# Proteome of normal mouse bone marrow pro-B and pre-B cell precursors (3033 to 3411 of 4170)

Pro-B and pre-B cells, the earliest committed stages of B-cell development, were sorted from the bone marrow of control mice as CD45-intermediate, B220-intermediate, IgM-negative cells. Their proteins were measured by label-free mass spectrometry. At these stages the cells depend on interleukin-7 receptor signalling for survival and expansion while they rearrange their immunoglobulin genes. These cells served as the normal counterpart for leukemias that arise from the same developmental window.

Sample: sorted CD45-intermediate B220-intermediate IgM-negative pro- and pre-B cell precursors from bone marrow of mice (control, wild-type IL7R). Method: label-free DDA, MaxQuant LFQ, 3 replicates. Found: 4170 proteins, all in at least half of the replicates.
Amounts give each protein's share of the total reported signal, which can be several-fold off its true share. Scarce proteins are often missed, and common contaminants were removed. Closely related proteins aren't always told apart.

3033. Nipsnap1 (Protein NipSnap homolog 1) [17 ppm]
3034. Map3k20 (Mitogen-activated protein kinase kinase kinase 20) [17 ppm]
3035. Strn3 (Striatin-3) [17 ppm]
3036. Dhodh (Dihydroorotate dehydrogenase (quinone), mitochondrial) [17 ppm]
3037. Cd22 (B-cell receptor CD22) [16 ppm]
3038. Nkrf (NF-kappa-B-repressing factor) [16 ppm]
3039. Mrrf (Ribosome-recycling factor, mitochondrial) [16 ppm]
3040. Cert1 (Ceramide transfer protein) [16 ppm]
3041. Babam2 (BRISC and BRCA1-A complex member 2) [16 ppm]
3042. Med1 (Mediator of RNA polymerase II transcription subunit 1) [16 ppm]
3043. Prpf18 (Pre-mRNA-splicing factor 18) [16 ppm]
3044. Ppan (Suppressor of SWI4 1 homolog) [16 ppm]
3045. Sypl1 (Synaptophysin-like protein 1) [16 ppm]
3046. Nsmce3 (Non-structural maintenance of chromosomes element 3 homolog) [16 ppm]
3047. Lrba (Lipopolysaccharide-responsive and beige-like anchor protein) [16 ppm]
3048. Eif2b2 (Translation initiation factor eIF2B subunit beta) [16 ppm, detected in 2 of 3]
3049. Fxr2 (RNA-binding protein FXR2) [16 ppm]
3050. Taf8 (Transcription initiation factor TFIID subunit 8) [16 ppm]
3051. Spc24 (Kinetochore protein Spc24) [16 ppm]
3052. Nsmce1 (Non-structural maintenance of chromosomes element 1 homolog) [16 ppm]
3053. Ankrd10 (Ankyrin repeat domain-containing protein 10) [16 ppm]
3054. Atm (Serine-protein kinase ATM) [16 ppm]
3055. Chtf18 (Chromosome transmission fidelity protein 18 homolog) [16 ppm]
3056. Birc5 (Baculoviral IAP repeat-containing protein 5) [16 ppm]
3057. Rp2 (Protein XRP2) [16 ppm]
3058. Ddx51 (ATP-dependent RNA helicase DDX51) [16 ppm]
3059. Snrnp27 (U4/U6.U5 small nuclear ribonucleoprotein 27 kDa protein) [16 ppm]
3060. Nadk2 (NAD kinase 2, mitochondrial) [16 ppm]
3061. Hook3 (Protein Hook homolog 3) [16 ppm]
3062. Recql (ATP-dependent DNA helicase Q1) [16 ppm]
3063. Wapl (Wings apart-like protein homolog) [16 ppm]
3064. Rnf126 (E3 ubiquitin-protein ligase RNF126) [16 ppm]
3065. Tbce (Tubulin-specific chaperone E) [16 ppm]
3066. Zmym4 (Zinc finger MYM-type protein 4) [16 ppm]
3067. Cebpz (CCAAT/enhancer-binding protein zeta) [16 ppm]
3068. Cdca7l (Cell division cycle-associated 7-like protein) [16 ppm]
3069. Rab27a (Ras-related protein Rab-27A) [16 ppm]
3070. Hgh1 (Protein HGH1 homolog) [16 ppm]
3071. Llph (Protein LLP homolog) [16 ppm]
3072. Faim (Fas apoptotic inhibitory molecule 1) [16 ppm]
3073. Txnrd3 (Thioredoxin reductase 3) [16 ppm]
3074. Znf280c (Zinc finger protein 280C) [16 ppm]
3075. Fam32a (Protein FAM32A) [16 ppm, detected in 2 of 3]
3076. Cryzl1 (Quinone oxidoreductase-like protein 1) [16 ppm]
3077. Bphl (Serine hydrolase BPHL) [16 ppm]
3078. Zzef1 (Zinc finger ZZ-type and EF-hand domain-containing protein 1) [16 ppm]
3079. Selenot (Thioredoxin reductase-like selenoprotein T) [16 ppm]
3080. Ccnl2 (Cyclin-L2) [16 ppm]
3081. Phax (Phosphorylated adapter RNA export protein) [16 ppm]
3082. Gcsh (Glycine cleavage system H protein, mitochondrial) [16 ppm]
3083. Dnaaf5 (Dynein axonemal assembly factor 5) [16 ppm]
3084. Irf2 (Interferon regulatory factor 2) [16 ppm]
3085. Znf622 (Cytoplasmic 60S subunit biogenesis factor ZNF622) [16 ppm]
3086. Slbp (Histone RNA hairpin-binding protein) [16 ppm]
3087. Vma22 (Vacuolar ATPase assembly protein VMA22) [16 ppm]
3088. Rab22a (Ras-related protein Rab-22A) [15 ppm]
3089. Orc2 (Origin recognition complex subunit 2) [15 ppm]
3090. Map1lc3b/Map1lc3a (Microtubule-associated protein 1 light chain 3 beta) [15 ppm]
3091. Adar (Double-stranded RNA-specific adenosine deaminase) [15 ppm]
3092. Zer1 (Protein zer-1 homolog) [15 ppm]
3093. Vps33b (Vacuolar protein sorting-associated protein 33B) [15 ppm]
3094. Sh3glb2 (Endophilin-B2) [15 ppm]
3095. Ttc4 (Tetratricopeptide repeat protein 4) [15 ppm]
3096. Fbxo3 (F-box only protein 3) [15 ppm]
3097. Akna (Microtubule organization protein AKNA) [15 ppm]
3098. Kyat3 (Kynurenine--oxoglutarate transaminase 3) [15 ppm]
3099. Vamp7 (Vesicle-associated membrane protein 7) [15 ppm]
3100. Eif1ad (Probable RNA-binding protein EIF1AD) [15 ppm]
3101. Cxxc1 (CXXC-type zinc finger protein 1) [15 ppm]
3102. Wdr37 (WD repeat-containing protein 37) [15 ppm]
3103. Pip4k2c (Phosphatidylinositol 5-phosphate 4-kinase type-2 gamma) [15 ppm]
3104. Ppm1e (Protein phosphatase 1E) [15 ppm]
3105. Ciao3 (Cytosolic iron-sulfur assembly component 3) [15 ppm]
3106. Chst3 (Carbohydrate sulfotransferase 3) [15 ppm]
3107. Myb (Transcriptional activator Myb) [15 ppm]
3108. Irgq (Immunity-related GTPase family Q protein) [15 ppm]
3109. Thoc7 (THO complex subunit 7 homolog) [15 ppm]
3110. Mtnd4 (NADH-ubiquinone oxidoreductase chain 4) [15 ppm]
3111. Siglec1 (Sialoadhesin) [15 ppm]
3112. Pelo (Protein pelota homolog) [15 ppm]
3113. Arl3 (ADP-ribosylation factor-like protein 3) [15 ppm]
3114. Cenpa (Histone H3-like centromeric protein A) [15 ppm]
3115. Atg7 (Ubiquitin-like modifier-activating enzyme ATG7) [15 ppm]
3116. Ephx1 (Epoxide hydrolase 1) [15 ppm]
3117. Uba5 (Ubiquitin-like modifier-activating enzyme 5) [15 ppm]
3118. Nfrkb (Nuclear factor related to kappa-B-binding protein) [15 ppm]
3119. Mapk8 (Mitogen-activated protein kinase 8) [15 ppm]
3120. Cbfa2t3 (Protein CBFA2T3) [15 ppm]
3121. Nudt2 (Bis(5'-nucleosyl)-tetraphosphatase [asymmetrical]) [15 ppm]
3122. Krit1 (Krev interaction trapped protein 1) [15 ppm]
3123. Znf830 (Zinc finger protein 830) [15 ppm]
3124. Unc45a (Protein unc-45 homolog A) [15 ppm]
3125. Heatr3 (HEAT repeat-containing protein 3) [15 ppm]
3126. Mia3 (Transport and Golgi organization protein 1 homolog) [15 ppm]
3127. Rab8b (Ras-related protein Rab-8B) [15 ppm]
3128. Ivns1abp (Influenza virus NS1A-binding protein homolog) [15 ppm]
3129. Vps39 (Vam6/Vps39-like protein) [15 ppm]
3130. Gpam (Glycerol-3-phosphate acyltransferase 1, mitochondrial) [15 ppm]
3131. Svil (Supervillin) [15 ppm]
3132. Spryd4 (SPRY domain-containing protein 4) [15 ppm]
3133. Stard9 (StAR-related lipid transfer protein 9) [15 ppm, detected in 2 of 3]
3134. Usp48 (Ubiquitin carboxyl-terminal hydrolase 48) [15 ppm]
3135. Utp11 (Probable U3 small nucleolar RNA-associated protein 11) [15 ppm]
3136. Commd9 (COMM domain-containing protein 9) [15 ppm]
3137. Cd1d1/Cd1d2 (Antigen-presenting glycoprotein CD1d1) [15 ppm]
3138. Vps28 (Vacuolar protein sorting-associated protein 28 homolog) [15 ppm]
3139. Nbn (Nibrin) [15 ppm]
3140. Slc25a51 (Mitochondrial nicotinamide adenine dinucleotide transporter SLC25A51) [15 ppm]
3141. Ltn1 (E3 ubiquitin-protein ligase listerin) [15 ppm]
3142. Elane (Neutrophil elastase) [15 ppm]
3143. Mtnd5 (NADH-ubiquinone oxidoreductase chain 5) [15 ppm]
3144. Rbm15b (Putative RNA-binding protein 15B) [15 ppm]
3145. Golga2 (Golgin subfamily A member 2) [15 ppm]
3146. Nipsnap2 (Protein NipSnap homolog 2) [15 ppm]
3147. Washc4 (WASH complex subunit 4) [15 ppm]
3148. Scrn2 (Secernin-2) [15 ppm]
3149. Tssc4 (U5 small nuclear ribonucleoprotein TSSC4) [15 ppm]
3150. Ccdc6 (Coiled-coil domain-containing protein 6) [15 ppm]
3151. Papss1 (Bifunctional 3'-phosphoadenosine 5'-phosphosulfate synthase 1) [15 ppm]
3152. Ints8 (Integrator complex subunit 8) [15 ppm]
3153. Rars2 (Probable arginine--tRNA ligase, mitochondrial) [15 ppm]
3154. Ube2q1 (Ubiquitin-conjugating enzyme E2 Q1) [15 ppm]
3155. Htt (Huntingtin) [15 ppm]
3156. Spc25 (Kinetochore protein Spc25) [15 ppm]
3157. Slu7 (Pre-mRNA-splicing factor SLU7) [14 ppm]
3158. Usp8 (Ubiquitin carboxyl-terminal hydrolase 8) [14 ppm]
3159. Fiz1 (Flt3-interacting zinc finger protein 1) [14 ppm]
3160. Brat1 (Integrator complex assembly factor BRAT1) [14 ppm]
3161. Sfr1 (Swi5-dependent recombination DNA repair protein 1 homolog) [14 ppm]
3162. Tmx4 (Thioredoxin-related transmembrane protein 4) [14 ppm]
3163. Amdhd2 (N-acetylglucosamine-6-phosphate deacetylase) [14 ppm]
3164. Tma16 (Translation machinery-associated protein 16) [14 ppm]
3165. Bcl11a (BCL11 transcription factor A) [14 ppm]
3166. Hikeshi (Protein Hikeshi) [14 ppm]
3167. Ube3c (Ubiquitin-protein ligase E3C) [14 ppm]
3168. Tfdp1 (Transcription factor Dp-1) [14 ppm]
3169. Morc2a (ATPase MORC2A) [14 ppm]
3170. Vps26b (Vacuolar protein sorting-associated protein 26B) [14 ppm]
3171. Golga5 (Golgin subfamily A member 5) [14 ppm]
3172. Limk2 (LIM domain kinase 2) [14 ppm]
3173. Mettl26 (Methyltransferase-like 26) [14 ppm]
3174. Pip4p1 (Type 1 phosphatidylinositol 4,5-bisphosphate 4-phosphatase) [14 ppm]
3175. Eif2s3y (Eukaryotic translation initiation factor 2 subunit 3, Y-linked) [14 ppm, detected in 2 of 3]
3176. Med17 (Mediator of RNA polymerase II transcription subunit 17) [14 ppm]
3177. Polr1c (DNA-directed RNA polymerases I and III subunit RPAC1) [14 ppm]
3178. Steap4 (Metalloreductase STEAP4) [14 ppm]
3179. Mrps28 (Small ribosomal subunit protein bS1m) [14 ppm]
3180. Tdp2 (Tyrosyl-DNA phosphodiesterase 2) [14 ppm]
3181. Nme4 (Nucleoside diphosphate kinase, mitochondrial) [14 ppm]
3182. Dennd4c (DENN domain-containing protein 4C) [14 ppm, detected in 2 of 3]
3183. Cbll1 (E3 ubiquitin-protein ligase Hakai) [14 ppm]
3184. Hk2 (Hexokinase-2) [14 ppm]
3185. Fcf1 (rRNA-processing protein FCF1 homolog) [14 ppm]
3186. Parp9 (Protein mono-ADP-ribosyltransferase PARP9) [14 ppm]
3187. Creld2 (Protein disulfide isomerase Creld2) [14 ppm]
3188. Timm23 (Mitochondrial import inner membrane translocase subunit Tim23) [14 ppm]
3189. Smg6 (Telomerase-binding protein EST1A) [14 ppm]
3190. Coil (Coilin) [14 ppm]
3191. Mrps26 (Small ribosomal subunit protein mS26) [14 ppm]
3192. Rdh12 (Retinol dehydrogenase 12) [14 ppm]
3193. Chm (Rab proteins geranylgeranyltransferase component A 1) [14 ppm]
3194. Map3k5 (Mitogen-activated protein kinase kinase kinase 5) [14 ppm]
3195. Gnpda2 (Glucosamine-6-phosphate deaminase 2) [14 ppm]
3196. Mrpl45 (Large ribosomal subunit protein mL45) [14 ppm, detected in 2 of 3]
3197. Pigt (GPI-anchor transamidase component PIGT) [14 ppm]
3198. Rnf169 (E3 ubiquitin-protein ligase RNF169) [14 ppm]
3199. Exoc5 (Exocyst complex component 5) [14 ppm]
3200. Stx6 (Syntaxin-6) [14 ppm]
3201. Dtd1 (D-aminoacyl-tRNA deacylase 1) [14 ppm]
3202. Pcnt (Pericentrin) [14 ppm]
3203. Ncln (BOS complex subunit NCLN) [14 ppm]
3204. Napg (Gamma-soluble NSF attachment protein) [14 ppm]
3205. Glb1 (Beta-galactosidase) [14 ppm]
3206. Cetn3 (Centrin-3) [14 ppm, detected in 2 of 3]
3207. Spg21 (Maspardin) [13 ppm]
3208. Ttf2 (Transcription termination factor 2) [13 ppm]
3209. Hira (Protein HIRA) [13 ppm]
3210. Men1 (Menin) [13 ppm]
3211. Cytip (Cytohesin-interacting protein) [13 ppm]
3212. Gfm2 (Ribosome-releasing factor 2, mitochondrial) [13 ppm]
3213. Cdc27 (Cell division cycle protein 27 homolog) [13 ppm]
3214. Pan3 (PAN2-PAN3 deadenylation complex subunit Pan3) [13 ppm]
3215. Mrpl4 (Large ribosomal subunit protein uL4m) [13 ppm]
3216. Dicer1 (Endoribonuclease Dicer) [13 ppm]
3217. Kif23 (Kinesin-like protein KIF23) [13 ppm]
3218. Mrpl17 (Large ribosomal subunit protein bL17m) [13 ppm]
3219. Tars2 (Threonine--tRNA ligase, mitochondrial) [13 ppm]
3220. Trappc12 (Trafficking protein particle complex subunit 12) [13 ppm]
3221. Gpcpd1 (Glycerophosphocholine phosphodiesterase GPCPD1) [13 ppm]
3222. Nop53 (Ribosome biogenesis protein NOP53) [13 ppm]
3223. Dlg1 (Disks large homolog 1) [13 ppm]
3224. Baz2a (Bromodomain adjacent to zinc finger domain protein 2A) [13 ppm]
3225. Csnk1d/Csnk1e (Casein kinase I isoform delta) [13 ppm]
3226. Ubl5 (Ubiquitin-like protein 5) [13 ppm, detected in 2 of 3]
3227. Mlst8 (Target of rapamycin complex subunit LST8) [13 ppm]
3228. Tnpo2 (Transportin-2) [13 ppm]
3229. Ccdc86 (Coiled-coil domain-containing protein 86) [13 ppm]
3230. Pole2 (DNA polymerase epsilon subunit 2) [13 ppm]
3231. Prkrip1 (PRKR-interacting protein 1) [13 ppm]
3232. Vps45 (Vacuolar protein sorting-associated protein 45) [13 ppm]
3233. Sh3bp1 (SH3 domain-binding protein 1) [13 ppm]
3234. Ndrg3 (Protein NDRG3) [13 ppm]
3235. Afg3l2 (Mitochondrial inner membrane m-AAA protease component AFG3L2) [13 ppm]
3236. Xpo6 (Exportin-6) [13 ppm]
3237. Mtpap (Poly(A) RNA polymerase, mitochondrial) [13 ppm]
3238. Akr1e2 (1,5-anhydro-D-fructose reductase) [13 ppm]
3239. Helz2 (3'-5' exoribonuclease HELZ2) [13 ppm]
3240. Zwint (Outer kinetochore KNL1 complex subunit ZWINT) [13 ppm]
3241. Ints11 (Integrator complex subunit 11) [13 ppm]
3242. Cyp20a1 (Cytochrome P450 20A1) [13 ppm]
3243. Nudt4 (Diphosphoinositol polyphosphate phosphohydrolase 2) [13 ppm]
3244. Rps19bp1 (Active regulator of SIRT1) [13 ppm]
3245. Orc1 (Origin recognition complex subunit 1) [13 ppm]
3246. Ttc33 (Tetratricopeptide repeat protein 33) [13 ppm]
3247. Orc3 (Origin recognition complex subunit 3) [13 ppm]
3248. Naa30 (N-alpha-acetyltransferase 30) [13 ppm]
3249. Senp3 (Sentrin-specific protease 3) [13 ppm]
3250. Stau1 (Double-stranded RNA-binding protein Staufen homolog 1) [13 ppm]
3251. Nkap (NF-kappa-B-activating protein) [13 ppm]
3252. Carm1 (Histone-arginine methyltransferase CARM1) [13 ppm, detected in 2 of 3]
3253. Pecam1 (Platelet endothelial cell adhesion molecule) [13 ppm]
3254. Pdcd2 (Programmed cell death protein 2) [13 ppm]
3255. Nxt1 (NTF2-related export protein 1) [13 ppm]
3256. Rbm34 (RNA-binding protein 34) [13 ppm]
3257. Taf2 (Transcription initiation factor TFIID subunit 2) [13 ppm]
3258. Phactr4 (Phosphatase and actin regulator 4) [13 ppm]
3259. Oxr1 (Oxidation resistance protein 1) [13 ppm]
3260. Polr3c (DNA-directed RNA polymerase III subunit RPC3) [13 ppm]
3261. Zfp62 (Zinc finger protein 62) [13 ppm]
3262. Sdad1 (Protein SDA1 homolog) [13 ppm]
3263. Senp1 (Sentrin-specific protease 1) [13 ppm]
3264. Pex14 (Peroxisomal membrane protein PEX14) [13 ppm]
3265. Slx9 (Ribosome biogenesis protein SLX9 homolog) [13 ppm]
3266. Hdac6 (Protein deacetylase HDAC6) [13 ppm]
3267. Trim32 (E3 ubiquitin-protein ligase TRIM32) [13 ppm]
3268. Vps53 (Vacuolar protein sorting-associated protein 53 homolog) [13 ppm]
3269. Mrpl13 (Large ribosomal subunit protein uL13m) [13 ppm]
3270. Sec61g (Protein transport protein Sec61 subunit gamma) [13 ppm]
3271. Ms4a1 (B-lymphocyte antigen CD20) [13 ppm]
3272. Ube2g2 (Ubiquitin-conjugating enzyme E2 G2) [13 ppm]
3273. Ndufaf2 (NADH dehydrogenase [ubiquinone] 1 alpha subcomplex assembly factor 2) [12 ppm]
3274. Mrpl38 (Large ribosomal subunit protein mL38) [12 ppm]
3275. Pank4 (4'-phosphopantetheine phosphatase) [12 ppm]
3276. Naa16 (N-alpha-acetyltransferase 16, NatA auxiliary subunit) [12 ppm]
3277. Cks1b (Cyclin-dependent kinases regulatory subunit 1) [12 ppm]
3278. Foxk1 (Forkhead box protein K1) [12 ppm]
3279. Fut8 (Alpha-(1,6)-fucosyltransferase) [12 ppm, detected in 2 of 3]
3280. Mrpl16 (Large ribosomal subunit protein uL16m) [12 ppm, detected in 2 of 3]
3281. Cdca2 (Cell division cycle-associated protein 2) [12 ppm]
3282. Srek1 (Splicing regulatory glutamine/lysine-rich protein 1) [12 ppm]
3283. Phf8 (Histone lysine demethylase PHF8) [12 ppm]
3284. Hmgcs1 (Hydroxymethylglutaryl-CoA synthase, cytoplasmic) [12 ppm]
3285. Mia2 (Melanoma inhibitory activity protein 2) [12 ppm]
3286. Trim24 (Transcription intermediary factor 1-alpha) [12 ppm]
3287. Ctu2 (Cytoplasmic tRNA 2-thiolation protein 2) [12 ppm]
3288. Rsrc2 (Arginine/serine-rich coiled-coil protein 2) [12 ppm]
3289. Lage3 (EKC/KEOPS complex subunit Lage3) [12 ppm, detected in 2 of 3]
3290. Ttc27 (Tetratricopeptide repeat protein 27) [12 ppm]
3291. Mrpl44 (Large ribosomal subunit protein mL44) [12 ppm]
3292. Nfu1 (NFU1 iron-sulfur cluster scaffold homolog, mitochondrial) [12 ppm, detected in 2 of 3]
3293. Mrpl10 (Large ribosomal subunit protein uL10m) [12 ppm]
3294. Gss (Glutathione synthetase) [12 ppm]
3295. Racgap1 (Rac GTPase-activating protein 1) [12 ppm]
3296. Mob2 (MOB kinase activator 2) [12 ppm]
3297. Nedd1 (Protein NEDD1) [12 ppm]
3298. Ero1a (ERO1-like protein alpha) [12 ppm]
3299. Asf1a (Histone chaperone ASF1A) [12 ppm, detected in 2 of 3]
3300. Polr1d (DNA-directed RNA polymerases I and III subunit RPAC2) [12 ppm]
3301. Atp11c (Phospholipid-transporting ATPase 11C) [12 ppm]
3302. Gmppa (Mannose-1-phosphate guanylyltransferase regulatory subunit alpha) [12 ppm]
3303. Serinc5 (Serine incorporator 5) [12 ppm]
3304. Gnpda1 (Glucosamine-6-phosphate deaminase 1) [12 ppm]
3305. Mpdu1 (Mannose-P-dolichol utilization defect 1 protein) [12 ppm, detected in 2 of 3]
3306. Ttc9c (Tetratricopeptide repeat protein 9C) [12 ppm]
3307. Ncoa2 (Nuclear receptor coactivator 2) [12 ppm]
3308. Dnaaf10 (Dynein axonemal assembly factor 10) [12 ppm, detected in 2 of 3]
3309. Selenos (Selenoprotein S) [12 ppm]
3310. Riok1 (Serine/threonine-protein kinase RIO1) [12 ppm]
3311. Dohh (Deoxyhypusine hydroxylase) [12 ppm]
3312. Tspan13 (Tetraspanin-13) [12 ppm, detected in 2 of 3]
3313. Epx (Eosinophil peroxidase) [12 ppm]
3314. Zhx2 (Zinc fingers and homeoboxes protein 2) [12 ppm]
3315. Eci2 (Enoyl-CoA delta isomerase 2) [12 ppm]
3316. Tacc1 (Transforming acidic coiled-coil-containing protein 1) [12 ppm]
3317. Mbd1 (Methyl-CpG-binding domain protein 1) [12 ppm]
3318. Kif20b (Kinesin-like protein KIF20B) [12 ppm]
3319. Zbtb8os (Protein archease) [12 ppm, detected in 2 of 3]
3320. Gfra2 (GDNF family receptor alpha-2) [12 ppm]
3321. Sit1 (Signaling threshold-regulating transmembrane adapter 1) [12 ppm]
3322. Zfp91 (E3 ubiquitin-protein ligase ZFP91) [12 ppm]
3323. Bckdha (2-oxoisovalerate dehydrogenase subunit alpha, mitochondrial) [12 ppm]
3324. Trmt10c (tRNA methyltransferase 10 homolog C) [12 ppm]
3325. Kat6a (Histone acetyltransferase KAT6A) [12 ppm]
3326. Stn1 (CST complex subunit STN1) [12 ppm]
3327. Smad4 (Mothers against decapentaplegic homolog 4) [12 ppm]
3328. Vrk2 (Serine/threonine-protein kinase VRK2) [12 ppm]
3329. Phf10 (PHD finger protein 10) [12 ppm]
3330. Ikbkg (NF-kappa-B essential modulator) [12 ppm]
3331. Lin7c/Lin7a/Lin7b (Protein lin-7 homolog C) [12 ppm]
3332. Scaf1 (Splicing factor, arginine/serine-rich 19) [12 ppm]
3333. Exoc1 (Exocyst complex component 1) [12 ppm]
3334. Irak4 (Interleukin-1 receptor-associated kinase 4) [12 ppm]
3335. Mtmr1 (Phosphatidylinositol-3-phosphate phosphatase MTMR1) [12 ppm]
3336. Vps26c (Vacuolar protein sorting-associated protein 26C) [12 ppm]
3337. Vps41 (Vacuolar protein sorting-associated protein 41 homolog) [12 ppm, detected in 2 of 3]
3338. Senp7 (Sentrin-specific protease 7) [12 ppm]
3339. Dync1li2 (Cytoplasmic dynein 1 light intermediate chain 2) [12 ppm]
3340. Prpf39 (Pre-mRNA-processing factor 39) [12 ppm]
3341. Arid4b (AT-rich interactive domain-containing protein 4B) [12 ppm]
3342. Rexo2 (Oligoribonuclease, mitochondrial) [12 ppm]
3343. Angel2 (Protein angel homolog 2) [12 ppm]
3344. Tbc1d10c (Carabin) [12 ppm]
3345. Ppp1r11 (E3 ubiquitin-protein ligase PPP1R11) [11 ppm]
3346. Arb2a (Cotranscriptional regulator ARB2A) [11 ppm]
3347. Lmna (Prelamin-A/C) [11 ppm]
3348. Mettl2 (tRNA N(3)-cytidine methyltransferase METTL2) [11 ppm]
3349. Med14 (Mediator of RNA polymerase II transcription subunit 14) [11 ppm]
3350. Sike1 (Suppressor of IKBKE 1) [11 ppm]
3351. Commd1 (COMM domain-containing protein 1) [11 ppm]
3352. Srgap2 (SLIT-ROBO Rho GTPase-activating protein 2) [11 ppm]
3353. Ncf2 (Neutrophil cytosol factor 2) [11 ppm]
3354. Pold4 (DNA polymerase delta subunit 4) [11 ppm]
3355. Trim56 (E3 ubiquitin-protein ligase TRIM56) [11 ppm]
3356. Exog (Nuclease EXOG, mitochondrial) [11 ppm]
3357. Arl14ep (ARL14 effector protein) [11 ppm]
3358. Msl1 (Male-specific lethal 1 homolog) [11 ppm]
3359. Cdk7 (Cyclin-dependent kinase 7) [11 ppm]
3360. Sirt2 (NAD-dependent protein deacetylase sirtuin-2) [11 ppm]
3361. Mrpl40 (Large ribosomal subunit protein mL40) [11 ppm]
3362. Tm9sf4 (Transmembrane 9 superfamily member 4) [11 ppm]
3363. Hdac5 (Histone deacetylase 5) [11 ppm]
3364. Nol8 (Nucleolar protein 8) [11 ppm]
3365. Alg2 (Alpha-1,3/1,6-mannosyltransferase ALG2) [11 ppm]
3366. Ncf4 (Neutrophil cytosol factor 4) [11 ppm]
3367. Yipf5 (Protein YIPF5) [11 ppm]
3368. Ndufaf7 (Protein arginine methyltransferase NDUFAF7, mitochondrial) [11 ppm]
3369. Rrm2b (Ribonucleoside-diphosphate reductase subunit M2 B) [11 ppm]
3370. Lamp1 (Lysosome-associated membrane glycoprotein 1) [11 ppm]
3371. Mrpl22 (Large ribosomal subunit protein uL22m) [11 ppm]
3372. Tmem30a (Cell cycle control protein 50A) [11 ppm]
3373. Heatr6 (HEAT repeat-containing protein 6) [11 ppm]
3374. Tlk1 (Serine/threonine-protein kinase tousled-like 1) [11 ppm]
3375. Supv3l1 (ATP-dependent RNA helicase SUPV3L1, mitochondrial) [11 ppm]
3376. Tbc1d5 (TBC1 domain family member 5) [11 ppm]
3377. Mta3 (Metastasis-associated protein MTA3) [11 ppm]
3378. Pcyt2 (Ethanolamine-phosphate cytidylyltransferase) [11 ppm]
3379. Itprip (Inositol 1,4,5-trisphosphate receptor-interacting protein) [11 ppm]
3380. Akr1b8 (Aldose reductase-related protein 2) [11 ppm]
3381. Ndufv3 (NADH dehydrogenase [ubiquinone] flavoprotein 3, mitochondrial) [11 ppm, detected in 2 of 3]
3382. DSCC1 (Sister chromatid cohesion protein DCC1) [11 ppm]
3383. Bicd2 (Protein bicaudal D homolog 2) [11 ppm]
3384. Pop5 (Ribonuclease P/MRP protein subunit POP5) [11 ppm]
3385. Usp25 (Ubiquitin carboxyl-terminal hydrolase 25) [11 ppm]
3386. Fgg (Fibrinogen gamma chain) [11 ppm, detected in 2 of 3]
3387. Anxa4 (Annexin A4) [11 ppm]
3388. Atp6ap1 (V-type proton ATPase subunit S1) [11 ppm]
3389. Aftph (Aftiphilin) [11 ppm]
3390. Leng8 (Leukocyte receptor cluster member 8 homolog) [11 ppm]
3391. Patl1 (Protein PAT1 homolog 1) [11 ppm]
3392. Ppox (Protoporphyrinogen oxidase) [11 ppm]
3393. Mrpl55 (Large ribosomal subunit protein mL55) [11 ppm]
3394. Kri1 (Protein KRI1 homolog) [11 ppm]
3395. Nit1 (Deaminated glutathione amidase) [11 ppm]
3396. Lztfl1 (Leucine zipper transcription factor-like protein 1) [11 ppm]
3397. Pole4 (DNA polymerase epsilon subunit 4) [11 ppm]
3398. Gatd1 (Glutamine amidotransferase-like class 1 domain-containing protein 1) [11 ppm, detected in 2 of 3]
3399. Ogfod1 (Prolyl 3-hydroxylase OGFOD1) [11 ppm]
3400. Gtf2a1 (Transcription initiation factor IIA subunit 1) [11 ppm]
3401. Cenpv (Centromere protein V) [11 ppm, detected in 2 of 3]
3402. Mfsd10 (Major facilitator superfamily domain-containing protein 10) [11 ppm]
3403. Prune1 (Exopolyphosphatase PRUNE1) [11 ppm]
3404. Nacc1 (Nucleus accumbens-associated protein 1) [11 ppm]
3405. Cstf2t (Cleavage stimulation factor subunit 2 tau variant) [11 ppm]
3406. Gns (N-acetylglucosamine-6-sulfatase) [11 ppm]
3407. Tbk1 (Serine/threonine-protein kinase TBK1) [11 ppm]
3408. Stat2 (Signal transducer and activator of transcription 2) [11 ppm]
3409. Cdca7 (Cell division cycle-associated protein 7) [11 ppm]
3410. Cog5 (Conserved oligomeric Golgi complex subunit 5) [11 ppm]
3411. Syap1 (Synapse-associated protein 1) [11 ppm]